# LOC100793715 (glucan endo-1,3-beta-D-glucosidase) in Glycine max [A0A0R0FEM3]

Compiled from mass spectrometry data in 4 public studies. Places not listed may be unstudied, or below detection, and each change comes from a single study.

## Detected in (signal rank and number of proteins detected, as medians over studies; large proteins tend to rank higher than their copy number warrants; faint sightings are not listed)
root  rank 990 of 5500 (1 study)
radicle  rank 900 of 3100 (1 study)
leaf  rank 2600 of 4500 (2 studies, 1000 to 4200)